Ak5 (Adenylate kinase isoenzyme 5), Mus musculus

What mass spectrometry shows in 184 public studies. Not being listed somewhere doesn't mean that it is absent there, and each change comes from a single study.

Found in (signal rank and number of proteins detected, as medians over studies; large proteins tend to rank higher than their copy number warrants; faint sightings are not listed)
* cultured hippocampal neurons — rank 470 of 4400 (1 study)
* frontal cortex — rank 620 of 5400 (2 studies, 94 to 1100)
* hippocampal neurons — rank 1000 of 7300 (2 studies, 880 to 1200)
* forebrain excitatory neurons — rank 840 of 4700 (1 study)
* hippocampal CA pyramidal cell layer — rank 790 of 3800 (1 study)
* dentate gyrus granule cell layer — rank 820 of 3700 (1 study)
* corpus callosum — rank 960 of 5100 (2 studies, 580 to 1300)
* prefrontal cortex — rank 1000 of 5600 (4 studies, 620 to 1300)
* hippocampus — rank 970 of 4200 (45 studies, middle half 780 to 1100)
* primary neurons — rank 1800 of 9200 (1 study)
* cerebral cortex — rank 1300 of 4800 (14 studies, middle half 1200 to 1500)
* gastrocnemius muscle — rank 1200 of 3800 (2 studies, 580 to 1800)
* nucleus accumbens — rank 1100 of 3400 (2 studies, 960 to 1300)
* dentate gyrus — rank 1200 of 3800 (2 studies, 880 to 1500)
* quadriceps muscle — rank 1300 of 4200 (2 studies, 35 to 2600)
* thalamus — rank 2100 of 8800 (1 study)
* midbrain — rank 1600 of 5100 (1 study)
* lung fibroblasts — rank 1900 of 7100 (1 study)
* brain — rank 1500 of 4400 (45 studies, middle half 1200 to 1800)
* cortical neurons — rank 1800 of 6000 (5 studies, 740 to 3900)
* cortex — rank 1600 of 4200 (3 studies, 1100 to 3200)
* skeletal muscle — rank 1500 of 3700 (4 studies, 830 to 2600)
* hippocampal slice culture — rank 1100 of 1800 (1 study)
* cortical astrocytes — rank 2100 of 6500 (1 study)
* motor cortex — rank 1200 of 2100 (1 study)
* medial prefrontal cortex — rank 1300 of 2400 (1 study)
* forebrain — rank 1100 of 1800 (1 study)
* hypothalamus — rank 2200 of 6200 (6 studies, 920 to 3400)
* olfactory bulb — rank 2000 of 5200 (2 studies, 1700 to 2400)
* mixed forebrain culture — rank 1700 of 3300 (1 study)
* muscle-tendon junction — rank 1700 of 3400 (1 study)
* soleus muscle — rank 1900 of 3800 (2 studies, 520 to 3300)
* dorsal root ganglion — rank 2900 of 7900 (3 studies, 2500 to 3100)
* sciatic nerve — rank 2700 of 6400 (5 studies, 1800 to 3600)
* striatum — rank 2600 of 5700 (7 studies, 1100 to 2900)
* cerebellum — rank 2900 of 6800 (2 studies, 1700 to 4000)
* cortico-hippocampal neurons — rank 2300 of 3800 (1 study)
* liver — rank 3400 of 6500 (4 studies, 590 to 4600)
* KPK cells — rank 2600 of 3700 (1 study)
* embryonic fibroblasts — rank 3500 of 6500 (10 studies, middle half 2600 to 3600)
* retina — rank 4000 of 7500 (2 studies, 3300 to 4700)
* kidney — rank 4200 of 8200 (2 studies, 3900 to 4500)
* hippocampal graft (Homo sapiens with Mus musculus) — rank 4500 of 7600 (1 study)
* IMG microglial cells — rank 4900 of 8100 (1 study)

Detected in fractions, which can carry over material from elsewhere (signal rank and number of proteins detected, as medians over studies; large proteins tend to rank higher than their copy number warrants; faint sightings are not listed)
* hippocampus, cytosol — rank 540 of 7800 (1 study)
* cerebral cortex, cytosol — rank 870 of 8200 (1 study)
* hippocampus, synaptosomes — rank 810 of 5000 (3 studies, 640 to 1400)
* hippocampus, P2 membrane fraction — rank 700 of 2900 (1 study)
* brain, pericentric heterochromatin — rank 770 of 2800 (1 study)
* cerebral cortex, synaptoneurosomes — rank 1500 of 8600 (1 study)
* cerebral cortex, synaptosomes — rank 1400 of 6400 (2 studies, 840 to 1900)
* cortical neuron soma, soma — rank 1300 of 5800 (1 study)
* cortical neuron neurites, neurites — rank 1200 of 4500 (1 study)
* brain, synaptoneurosomes — rank 1300 of 4300 (1 study)

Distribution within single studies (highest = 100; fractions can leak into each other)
* brain 100, liver 20, kidney 18
* hippocampus 100, cerebral cortex 65, cerebellum 12
* brain 100, kidney 21, liver 20
* skeletal muscle 100, brain 72, heart 28
* dorsal spinal cord 100, sciatic nerve 44, dorsal root ganglion 42
* hippocampus 100, frontal cortex 61, septum 45, olfactory bulb 33, down to cerebellum 5

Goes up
* 4 weeks vs 1 week of age [brain of C57BL/6J mice]: 1.5-fold (n=9)
* 50 nM rapamycin (40 h) vs DMSO in control cells [mouse EPP2 pancreatic cancer cells with doxycycline-induced Cas9]: 3.1-fold (n=5)
* 50 nM rapamycin (40 h) vs DMSO in Ctu1 knockout cells [mouse EPP2 pancreatic cancer cells with doxycycline-induced Cas9]: 1.9-fold (n=5)
* 50 nM rapamycin (40 h) vs DMSO in Elp3 knockout cells [mouse EPP2 pancreatic cancer cells with doxycycline-induced Cas9]: 1.7-fold (n=5)

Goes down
* Lamp2a knockout vs wild type [cortex and hippocampus of mouse brain]: 1.5-fold (n=3)
* aged vs postnatal day 25 [brain of mice]: 2.4-fold (n=3)
* CYLD-deficient vs wild-type, day 3 of reprogramming [mouse embryonic fibroblasts and early iPSC colonies during reprogramming with Yamanaka factors]: 1.7-fold (n=3)
* CYLD-deficient vs wild-type, day 4 of reprogramming [mouse embryonic fibroblasts and early iPSC colonies during reprogramming with Yamanaka factors]: 1.5-fold (n=3)
* 450 mOsm/l medium vs 350 mOsm/l control, both at 37 °C [quiescent primary lung fibroblasts from mice, grown to confluence in culture]: 1.3-fold (n=2)
* osmotic stress (sucrose 450 mosm/L, 24 h) vs control medium, both mock transfected [mouse embryonic fibroblast (MEF) cells]: quantified only in mock control (n=5)

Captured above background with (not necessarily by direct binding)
* E2f4 antibody pull-down vs control IgG pull-down, in Trim33 wild-type cells [anti-E2f4 and control IgG immunoprecipitates from mouse p19/Nras cells]: quantified only in WT E2f4 IP (n=3)

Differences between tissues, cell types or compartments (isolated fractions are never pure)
* brain capillary fraction vs whole brain lysate [Mus musculus]: quantified only in whole brain (n=4)
* cerebellum vs hippocampus, males [Mus musculus synaptic membranes]: 20-fold lower (n=4)
* cerebellum vs frontal cortex [Mus musculus]: 9.8-fold lower (n=8)
* dorsal spinal cord vs dorsal root ganglia [Mus musculus]: 2.4-fold higher (n=6)
* kidney vs brain [Mus musculus]: 5.5-fold lower (n=2)
* kidney vs brain [Mus musculus]: 4.9-fold lower (n=2)
* liver vs brain [Mus musculus]: 5.1-fold lower (n=2)
* liver vs brain [Mus musculus]: 5-fold lower (n=2)

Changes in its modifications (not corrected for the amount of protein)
* S503 phosphorylation (Q920P5): pilocarpine-induced status epilepticus vs mock treatment, both 4 h after, diazepam given to both [hippocampus of adult male C57BL/6N mice]: 2.1-fold lower (n=4)
* S504 phosphorylation (Q920P5): high KCl (56 mM, 5 min) vs low KCl (5.6 mM, 5 min) [cultured hippocampal neurons from mouse embryos (DIV21)]: 2.7-fold higher (n=4)
* S504 phosphorylation (Q920P5): pilocarpine-induced status epilepticus vs mock treatment, both 4 h after, diazepam given to both [hippocampus of adult male C57BL/6N mice]: 1.4-fold lower (n=4)